Proteins secreted into the medium by wild-type cultured rat neuronal cells [1-408 of 2857]

Conditioned medium from a wild-type rat neuronal cell line was precipitated with trichloroacetic acid and analysed by label-free mass spectrometry to define its secretome. These cells were the control for VAMP4 and VAMP7 knockouts in work on whether LRRK2 and these v-SNAREs control release of the neuropeptide VGF, which has been proposed as a neurodegeneration biomarker.

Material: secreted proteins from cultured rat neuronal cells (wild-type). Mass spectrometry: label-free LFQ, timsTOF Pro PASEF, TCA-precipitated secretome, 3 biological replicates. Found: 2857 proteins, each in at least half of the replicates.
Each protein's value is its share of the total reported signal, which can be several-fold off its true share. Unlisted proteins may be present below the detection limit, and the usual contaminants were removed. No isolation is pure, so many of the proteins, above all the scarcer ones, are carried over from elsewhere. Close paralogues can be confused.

Chgb: 24000 ppm, usual location: secreted; Scg2: 17000 ppm, usual location: secreted; Chga: 13000 ppm, usual location: cytoplasmic vesicle and secretory vesicle; Vgf: 12000 ppm, usual location: secreted and cytoplasmic vesicle; Sod1: 9900 ppm, usual location: cytoplasm and nucleus; Actg1: 9500 ppm, usual location: cytoplasm and cytoskeleton; H3-3b: 8400 ppm, usual location: nucleus and chromosome; Thy1: 8200 ppm, usual location: cell membrane; Fabp5: 7900 ppm, usual location: cytoplasm and nucleus; Ppia: 7500 ppm, usual location: cytoplasm and secreted; Hspa8: 7400 ppm, usual location: cytoplasm and melanosome; Th: 7300 ppm, usual location: cytoplasm and perinuclear region; Clu: 6800 ppm, usual location: secreted and nucleus; Lgals1: 6700 ppm, usual location: secreted and extracellular space; Nme2: 6500 ppm, usual location: cytoplasm and cell projection; Actn1: 5800 ppm; Eef1a1: 5700 ppm, usual location: cytoplasm and nucleus; Rps27a/Ubc/Ubb/…: 5600 ppm, usual location: cytoplasm and nucleus; Aldoa: 5500 ppm, usual location: cytoplasm and myofibril; Prdx2: 5200 ppm, usual location: cytoplasm.
Acat2: 5200 ppm, usual location: cytoplasm and cytosol; P02262 (Histone H2A type 1): 4700 ppm, usual location: nucleus and chromosome; Arhgdia: 4600 ppm, usual location: cytoplasm; Pgk1: 4400 ppm, usual location: cytoplasm and cytosol; Ces1a: 4400 ppm; Tuba1a/Tuba3a: 4400 ppm, usual location: cytoplasm and cytoskeleton; App: 4400 ppm, usual location: cell membrane and membrane; Ldlr: 4200 ppm, usual location: cell membrane and membrane; Ldha: 4200 ppm, usual location: cytoplasm; Ywhaz: 4200 ppm, usual location: cytoplasm and melanosome; RT1.Ag: 4100 ppm; Hsp90ab1: 4100 ppm, usual location: cytoplasm and melanosome; Msn: 4000 ppm, usual location: cell membrane and cytoplasm; Dpysl3: 3900 ppm, usual location: cytoplasm and cell projection; Hmgb1: 3900 ppm, usual location: nucleus and cytoplasm; Eef1a2: 3800 ppm, usual location: endoplasmic reticulum; Uchl1: 3800 ppm, usual location: cytoplasm and endoplasmic reticulum; Fdps: 3800 ppm, usual location: cytoplasm; Fn1: 3700 ppm, usual location: secreted and extracellular space; Cst3: 3700 ppm, usual location: secreted.
Tubb4b: 3700 ppm, usual location: cytoplasm and cytoskeleton; Tkt: 3700 ppm; Pkm: 3500 ppm, usual location: cytoplasm and nucleus; Mdh1: 3500 ppm, usual location: cytoplasm and cytosol; Pebp1: 3500 ppm, usual location: cytoplasm and membrane; Pfn1: 3400 ppm, usual location: cytoplasm and cytoskeleton; Tcn2: 3200 ppm, usual location: secreted; Gpi: 3200 ppm, usual location: cytoplasm and secreted; Hsp90aa1: 3200 ppm, usual location: nucleus and cytoplasm; Mif: 3100 ppm, usual location: secreted and cytoplasm; Gapdh: 3100 ppm, usual location: cytoplasm and cytosol; Mcam: 3100 ppm, usual location: cell membrane and perikaryon; Nme1: 3100 ppm, usual location: cytoplasm and nucleus; Eno1: 3000 ppm, usual location: cytoplasm and cell membrane; Vat1: 3000 ppm, usual location: cytoplasm and mitochondrion; Ank2: 3000 ppm; Pgam1: 2800 ppm; Tuba1c: 2700 ppm, usual location: cytoplasm and cytoskeleton; Spock2: 2700 ppm; Dpysl2: 2700 ppm, usual location: cytoplasm and cytosol.
Actb: 2700 ppm, usual location: cytoplasm and cytoskeleton; L1cam: 2600 ppm; Nucb1: 2600 ppm, usual location: Golgi and cytoplasm; A1m: 2500 ppm, usual location: secreted; Atp1a1: 2500 ppm, usual location: cell membrane and basolateral cell membrane; Sema4g: 2500 ppm; H4c2: 2400 ppm, usual location: nucleus and chromosome; Ctsl: 2400 ppm, usual location: lysosome and apical cell membrane; Lgals3: 2400 ppm, usual location: cytoplasm and nucleus; Gstm1: 2400 ppm, usual location: cytoplasm; Prdx1: 2300 ppm, usual location: cytoplasm; Tpi1: 2300 ppm, usual location: cytoplasm; C3: 2300 ppm; Txn: 2200 ppm, usual location: nucleus and cytoplasm; Cfl1: 2200 ppm, usual location: nucleus and cytoplasm; Ddc: 2200 ppm; Fasn: 2200 ppm, usual location: cytoplasm and melanosome; Hnrnpa2b1: 2100 ppm, usual location: nucleus and cytoplasm; Eef1g: 2100 ppm; Sumo2: 2100 ppm, usual location: nucleus and pml body.
Lpl: 2100 ppm, usual location: cell membrane and secreted; Ktn1: 2000 ppm; Gcn1: 2000 ppm; H1f2: 1900 ppm; Hnrnpab: 1900 ppm; Col1a2: 1900 ppm, usual location: secreted and extracellular space; Eef2: 1900 ppm, usual location: cytoplasm and nucleus; Ywhah: 1900 ppm, usual location: cytoplasm; Akr1b1: 1900 ppm, usual location: cytoplasm; Ctsf: 1900 ppm; Lgals3bp: 1800 ppm, usual location: secreted and extracellular space; Dync1i2: 1800 ppm, usual location: cytoplasm and cytoskeleton; Fkbp1a: 1800 ppm, usual location: cytoplasm and cytosol; Tubb5: 1800 ppm, usual location: cytoplasm and cytoskeleton; Krt8: 1800 ppm, usual location: cytoplasm and nucleus; Vcp: 1800 ppm, usual location: cytoplasm and cytosol; Taldo1: 1800 ppm, usual location: nucleus and cytoplasm; Ankrd13a: 1700 ppm; Fen1: 1700 ppm, usual location: nucleus and nucleolus; Rac1: 1700 ppm, usual location: cell membrane and melanosome.
Atp5f1b: 1700 ppm, usual location: mitochondrion; Scg3: 1700 ppm, usual location: cytoplasmic vesicle and secretory vesicle; Ywhab: 1700 ppm, usual location: cytoplasm and melanosome; Psmb3: 1600 ppm, usual location: cytoplasm and nucleus; Hist1h2bk: 1600 ppm, usual location: nucleus and chromosome; Ehd4: 1600 ppm; Clstn1: 1600 ppm, usual location: postsynaptic cell membrane and endoplasmic reticulum; Hnrnpa1: 1600 ppm, usual location: nucleus and cytoplasm; Prnp: 1600 ppm, usual location: cell membrane and Golgi; Pcdh1: 1600 ppm; Hsp90b1: 1600 ppm, usual location: endoplasmic reticulum and sarcoplasmic reticulum lumen; Gdi1: 1500 ppm, usual location: cytoplasm and Golgi; Cltc: 1500 ppm, usual location: cytoplasmic vesicle membrane and membrane; Psma6: 1500 ppm, usual location: cytoplasm and nucleus; Rps6ka3: 1400 ppm; Dkk3: 1400 ppm; Wdr1: 1400 ppm, usual location: cytoplasm and cytoskeleton; Cand1: 1400 ppm, usual location: cytoplasm and nucleus; Olfm1: 1400 ppm, usual location: secreted and synapse; Hint1: 1400 ppm, usual location: cytoplasm and nucleus.
Npc2: 1400 ppm; Hmgb2: 1400 ppm, usual location: nucleus and chromosome; Rpl5: 1400 ppm, usual location: cytoplasm and nucleus; Atp6ap2: 1400 ppm, usual location: endoplasmic reticulum and lysosome; Gaa: 1400 ppm, usual location: lysosome; Vegfa: 1300 ppm, usual location: secreted; Hnrnpm: 1300 ppm, usual location: nucleus; Ywhae: 1300 ppm, usual location: nucleus and cytoplasm; Qars1: 1300 ppm, usual location: cytoplasm and cytosol; Lgmn: 1300 ppm, usual location: lysosome; Fscn1: 1300 ppm, usual location: cytoplasm and cytosol; Krt18: 1300 ppm, usual location: nucleus and cytoplasm; Acly: 1300 ppm, usual location: cytoplasm and cytosol; Actr3: 1300 ppm, usual location: cytoplasm and cytoskeleton; Smarca4: 1300 ppm, usual location: nucleus; Serpinb6: 1300 ppm; Rhoa: 1300 ppm, usual location: cell membrane and cytoplasm; Igfbp6: 1300 ppm, usual location: secreted; Isoc1: 1300 ppm; Epcam: 1300 ppm, usual location: lateral cell membrane and cell junction.
Cadm1: 1300 ppm, usual location: cell membrane and synapse; Ddx39b: 1200 ppm, usual location: nucleus and cytoplasm; Dag1: 1200 ppm; Ddt: 1200 ppm, usual location: cytoplasm; B3gnt2: 1200 ppm; Gnai2: 1200 ppm, usual location: cytoplasm and cell membrane; Ywhaq: 1200 ppm, usual location: cytoplasm; Slc31a1: 1200 ppm, usual location: cell membrane and early endosome membrane; Crmp1: 1200 ppm, usual location: cytoplasm and cytoskeleton; Pgf: 1200 ppm, usual location: secreted; Sf3b1: 1200 ppm; Gnb2: 1200 ppm, usual location: cytoplasm and perinuclear region; Xirp2: 1200 ppm, usual location: cell junction; Hnrnpk: 1200 ppm, usual location: cytoplasm and nucleus; Ran: 1100 ppm, usual location: nucleus and cytoplasm; Actn4: 1100 ppm, usual location: nucleus and cytoplasm; Tagln2: 1100 ppm; Ahnak: 1100 ppm; Gsn: 1100 ppm, usual location: secreted and cytoplasm; Ipo5: 1100 ppm.
Eno2: 1100 ppm, usual location: cytoplasm and cell membrane; Ctsd: 1100 ppm, usual location: lysosome and melanosome; Dstn: 1100 ppm; Gnb1: 1100 ppm; Cp: 1100 ppm, usual location: secreted; Slit3: 1100 ppm, usual location: secreted; Arpc2: 1100 ppm, usual location: cytoplasm and cytoskeleton; Ctsb: 1100 ppm, usual location: lysosome and melanosome; Psma2: 1100 ppm, usual location: cytoplasm and nucleus; Alyref: 1100 ppm; Uba1: 1100 ppm, usual location: cytoplasm and mitochondrion; Set: 1100 ppm, usual location: cytoplasm and cytosol; Gdi2: 1000 ppm, usual location: cytoplasm and membrane; Ube2l3: 1000 ppm; Prdx6: 1000 ppm, usual location: cytoplasm and lysosome; Hprt1: 1000 ppm, usual location: cytoplasm; Itgb1: 1000 ppm, usual location: cell membrane and cell projection; Lmna: 1000 ppm, usual location: nucleus and nucleoplasm; Eif5a: 1000 ppm, usual location: cytoplasm and nucleus; Atp1b1: 1000 ppm, usual location: cell membrane and apical cell membrane.
Tnr: 1000 ppm, usual location: secreted and extracellular space; Cd9: 990 ppm, usual location: cell membrane and membrane; Stmn1: 980 ppm, usual location: cytoplasm and cytoskeleton; Hnrnpa3: 980 ppm, usual location: nucleus; Arpc1b: 970 ppm, usual location: cytoplasm and cytoskeleton; Hdgfl3: 960 ppm, usual location: nucleus; Ppp2r1a: 950 ppm; Lama5: 950 ppm; Ddx21: 940 ppm, usual location: nucleus and nucleolus; Mdh2: 940 ppm, usual location: mitochondrion; Clic1: 930 ppm, usual location: nucleus and cytoplasm; Galnt6: 930 ppm; Twf1: 930 ppm, usual location: cytoplasm and cytoskeleton; Idh1: 930 ppm, usual location: cytoplasm and cytosol; Septin1: 920 ppm, usual location: cytoplasm and cytoskeleton; Rps26: 920 ppm, usual location: cytoplasm and cytosol; Crip1: 920 ppm; Cct4: 910 ppm, usual location: cytoplasm and melanosome; Cap1: 900 ppm, usual location: cell membrane; Itga1: 900 ppm, usual location: membrane.
Rps21: 890 ppm, usual location: cytoplasm and cytosol; Map1b: 890 ppm, usual location: cytoplasm and cytoskeleton; Got1: 880 ppm, usual location: cytoplasm; Ppa1: 880 ppm; Fbln1: 880 ppm; Tubb3: 880 ppm, usual location: cytoplasm and cytoskeleton; Ctsa: 880 ppm; Aebp1: 870 ppm, usual location: secreted; Akr1a1: 860 ppm, usual location: cytoplasm and cytosol; Qdpr: 860 ppm; Ubr4: 860 ppm, usual location: cytoplasm and cytoskeleton; Mug2/A1i3/Mug1: 860 ppm, usual location: secreted; Hspb1: 850 ppm, usual location: cytoplasm and nucleus; Tpp1: 850 ppm, usual location: lysosome and melanosome; Usp5: 850 ppm; B2m: 830 ppm, usual location: secreted; Acot7: 830 ppm, usual location: cytoplasm and cytosol; Cdc42: 830 ppm, usual location: cell membrane and midbody; Clmn: 830 ppm; Stip1: 830 ppm, usual location: cytoplasm and nucleus.
Ap2b1: 820 ppm, usual location: cell membrane and membrane; Cct3: 820 ppm, usual location: cytoplasm; Hmgn5: 810 ppm, usual location: nucleus; Eif2s3/Eif2s3y: 810 ppm, usual location: cytoplasm and cytosol; Snap25: 810 ppm, usual location: cytoplasm and perinuclear region; Psmb5: 810 ppm, usual location: cytoplasm and nucleus; Qsox1: 790 ppm, usual location: Golgi and secreted; Inhca: 790 ppm; Actr1a: 780 ppm, usual location: cytoplasm and cytoskeleton; Asns: 780 ppm; Fkbp3: 770 ppm; Pafah1b1: 760 ppm, usual location: cytoplasm and cytoskeleton; Eif4a1: 760 ppm; Rps12: 760 ppm, usual location: nucleus and nucleolus; Pfn2: 750 ppm, usual location: cytoplasm and cytoskeleton; Cfb: 750 ppm; Anxa2: 750 ppm, usual location: secreted and extracellular space; Dpp7: 750 ppm, usual location: lysosome and cytoplasmic vesicle; Rps15a: 750 ppm, usual location: cytoplasm and nucleus; Ube2n: 740 ppm.
Gnao1: 740 ppm, usual location: cell membrane and membrane; Aplp2: 740 ppm, usual location: membrane; Cbr1: 740 ppm, usual location: cytoplasm; Pitpna: 740 ppm, usual location: cytoplasm and nucleus; Cdh2: 730 ppm, usual location: cell membrane and sarcolemma; Vwa5a: 730 ppm; Nrn1: 730 ppm, usual location: cell membrane and synapse; Hspa4: 720 ppm, usual location: cytoplasm; Rps2: 720 ppm, usual location: cytoplasm and nucleus; Itpa: 720 ppm, usual location: cytoplasm; Rpap3: 710 ppm; Stxbp1: 710 ppm, usual location: cytoplasm and cytosol; Scn3b: 710 ppm, usual location: cell membrane; Sptbn1: 710 ppm; Pam: 700 ppm, usual location: cytoplasmic vesicle and secretory vesicle membrane; Atic: 700 ppm, usual location: cytoplasm and cytosol; Rps20: 700 ppm, usual location: cytoplasm; Ywhag: 700 ppm, usual location: cytoplasm and cytosol; Rps16: 700 ppm, usual location: cytoplasm and nucleus; Tubb2b: 690 ppm, usual location: cytoplasm and cytoskeleton.
Npm1: 690 ppm, usual location: nucleus and nucleolus; Nsfl1c: 690 ppm, usual location: nucleus and Golgi; Epb41l3: 680 ppm; Ptbp1: 680 ppm, usual location: nucleus; Actr2: 670 ppm, usual location: cytoplasm and cytoskeleton; Rpl8: 660 ppm, usual location: cytoplasm; Gpd1: 660 ppm, usual location: cytoplasm; Man2a1: 660 ppm, usual location: Golgi; Glod4: 650 ppm, usual location: mitochondrion; Ncl: 650 ppm, usual location: nucleus and nucleolus; Psme1: 640 ppm; Ppib: 640 ppm, usual location: endoplasmic reticulum and melanosome; Gba: 640 ppm; Kpnb1: 640 ppm, usual location: cytoplasm and nucleus; Epdr1: 640 ppm, usual location: lysosome and secreted; Ncam1: 640 ppm; Sptan1: 640 ppm; Flnb: 640 ppm; Cct8: 630 ppm; Nap1l4: 630 ppm, usual location: nucleus and cytoplasm.
Park7: 630 ppm, usual location: cell membrane and cytoplasm; Dnpep: 630 ppm; RT1-Aw2: 630 ppm; Gsto1: 620 ppm, usual location: cytoplasm and cytosol; Ewsr1: 620 ppm; Psmb1: 620 ppm, usual location: cytoplasm and nucleus; Pgd: 620 ppm, usual location: cytoplasm; Cst6: 620 ppm; Cryl1: 610 ppm, usual location: cytoplasm; Rps11: 610 ppm, usual location: cytoplasm and nucleus; Atp6v1a: 600 ppm; Rps3a: 600 ppm, usual location: cytoplasm and nucleus; Arhgap26: 600 ppm; Prph: 600 ppm, usual location: cytoplasm and cytoskeleton; Slc16a1: 600 ppm, usual location: cell membrane and basolateral cell membrane; Clstn3: 600 ppm, usual location: postsynaptic cell membrane and endoplasmic reticulum; Pcbp3: 600 ppm; Cd81: 600 ppm, usual location: cell membrane and basolateral cell membrane; Abhd14b: 600 ppm, usual location: cytoplasm and nucleus; Mapt: 600 ppm, usual location: cytoplasm and cytosol.
Snrpd3: 600 ppm; Ilf2: 600 ppm, usual location: nucleus and nucleolus; Ahcy: 590 ppm, usual location: cytoplasm and melanosome; Cct2: 590 ppm, usual location: cytoplasm; Rpl6: 590 ppm, usual location: cytoplasm and cytosol; Ppp1ca: 590 ppm, usual location: cytoplasm and nucleus; Pgm3: 590 ppm; Isyna1: 590 ppm, usual location: cytoplasm; Gpc1: 590 ppm, usual location: cell membrane and endosome; Snap91: 590 ppm, usual location: cell membrane and membrane; Rnpep: 590 ppm, usual location: secreted; Ptges3: 580 ppm, usual location: cytoplasm; Ssb: 580 ppm, usual location: nucleus; Cacna2d1: 580 ppm, usual location: membrane and cell membrane; Pnp: 580 ppm, usual location: cytoplasm; Rab6a: 580 ppm, usual location: Golgi and cytoplasmic vesicle; Txnl1: 580 ppm, usual location: cytoplasm and nucleus; Cntfr: 580 ppm, usual location: cell membrane; Map4: 580 ppm; Vars1: 580 ppm.
Psma5: 580 ppm, usual location: cytoplasm and nucleus; Rps4x: 580 ppm, usual location: cytoplasm and nucleus; Iqgap1: 570 ppm; Atp6v1b2: 570 ppm, usual location: apical cell membrane and melanosome; C1qtnf1: 570 ppm, usual location: secreted; Psma3: 570 ppm, usual location: cytoplasm and nucleus; Arf1/Arf3/Arf2: 570 ppm, usual location: Golgi and synapse; Calr: 570 ppm, usual location: endoplasmic reticulum and cytoplasm; Ddb1: 570 ppm, usual location: cytoplasm and nucleus; Rpl4: 560 ppm, usual location: cytoplasm; Rwdd1: 560 ppm; Hexa: 560 ppm, usual location: lysosome; Rgmb: 560 ppm; Psmd2: 560 ppm; Coq8b: 550 ppm, usual location: mitochondrion and cytoplasm; Rps8: 550 ppm, usual location: cytoplasm and membrane; Aplp1: 550 ppm; Pfkp: 550 ppm, usual location: cytoplasm; Got2: 550 ppm, usual location: mitochondrion and cell membrane; Rpl17: 550 ppm, usual location: cytoplasm.
Dync1h1: 550 ppm, usual location: cytoplasm and cytoskeleton; Psip1: 540 ppm, usual location: nucleus; Timp2: 540 ppm, usual location: secreted; Pafah1b2: 540 ppm, usual location: cytoplasm; Psmb8: 540 ppm; Prdx4: 540 ppm, usual location: cytoplasm and endoplasmic reticulum; Rack1: 540 ppm, usual location: cell membrane and cytoplasm; Cct5: 540 ppm, usual location: cytoplasm and cytoskeleton; Septin7: 540 ppm, usual location: cytoplasm and chromosome; Tpr: 540 ppm, usual location: nucleus and nuclear pore complex; Ppef2: 530 ppm; Apeh: 530 ppm, usual location: cytoplasm; Serpini1: 530 ppm, usual location: secreted and cytoplasmic vesicle; Plod3: 530 ppm, usual location: rough endoplasmic reticulum and endoplasmic reticulum; Agrn: 530 ppm, usual location: synapse and cell membrane; Prmt1: 530 ppm, usual location: nucleus and nucleoplasm; Septin2: 530 ppm, usual location: cytoplasm and cytoskeleton; Bsg: 530 ppm, usual location: cell membrane and photoreceptor inner segment; Ybx1: 530 ppm, usual location: cytoplasm and nucleus; Hspa13: 530 ppm, usual location: microsome and endoplasmic reticulum.
Cltb: 520 ppm, usual location: cytoplasmic vesicle membrane and membrane; Psap: 520 ppm, usual location: lysosome and secreted; Trpv2: 520 ppm, usual location: cell membrane and cytoplasm; Drg1: 520 ppm; Eif3i: 520 ppm, usual location: cytoplasm; Ptgr1: 520 ppm, usual location: cytoplasm; Eef1b2: 520 ppm; Ddah2: 520 ppm, usual location: cytoplasm and mitochondrion; RT1.A(n): 510 ppm; Plod1: 510 ppm, usual location: rough endoplasmic reticulum membrane; Vps35: 500 ppm; Blmh: 500 ppm, usual location: cytoplasm and cytoplasmic granule; Ank3: 500 ppm, usual location: cytoplasm and cytoskeleton; Ncdn: 500 ppm, usual location: cytoplasm and cytosol; Ube2v1: 500 ppm; Sacs: 500 ppm; Apex1: 500 ppm, usual location: nucleus and nucleolus; Flna: 490 ppm; Rpl7a: 490 ppm, usual location: cytoplasm; Rpl3: 490 ppm, usual location: nucleus and nucleolus.
Snd1: 490 ppm, usual location: cytoplasm and nucleus; Psmb2: 490 ppm, usual location: cytoplasm and nucleus; Ppid: 490 ppm, usual location: cytoplasm and nucleus; Prpf19: 490 ppm, usual location: nucleus and nucleoplasm; Tgfb1: 490 ppm, usual location: secreted and extracellular space; Dnah5: 490 ppm, usual location: cytoplasm and cytoskeleton; Rpl28: 490 ppm, usual location: cytoplasm; Dbh: 490 ppm, usual location: cytoplasmic vesicle and secretory vesicle lumen; Ptn: 490 ppm, usual location: secreted; Psmd7: 490 ppm; Fus: 480 ppm; Asah1: 480 ppm, usual location: lysosome and secreted; Nrcam: 480 ppm; Prkar2a: 480 ppm, usual location: cytoplasm and cell membrane; Esyt1: 480 ppm, usual location: endoplasmic reticulum and cell membrane; Cct6a: 480 ppm; Cr1l: 480 ppm, usual location: membrane; Pygb: 470 ppm; Cse1l: 470 ppm; Pa2g4: 470 ppm, usual location: cytoplasm and nucleus.
Me1: 470 ppm, usual location: cytoplasm; Pdlim1: 470 ppm, usual location: cytoplasm and cytoskeleton; Myh9: 470 ppm, usual location: cytoplasm and cytoskeleton; Aga: 470 ppm, usual location: lysosome; Nrxn1: 470 ppm, usual location: presynaptic cell membrane; Npepps: 470 ppm; Pir: 470 ppm, usual location: nucleus and cytoplasm; Naga: 470 ppm, usual location: lysosome.

Dense-core granule cargo leads the list: secretogranin-1, secretogranin-2, chromogranin-A and VGF, together with other secreted proteins such as clusterin, cystatin-C and amyloid precursor protein. Many cytoplasmic and nuclear proteins are also abundant, including histones, glycolytic enzymes, actin and HSC70. These most likely come from extracellular vesicles or from cells that lysed, so their presence does not mean they are actively secreted.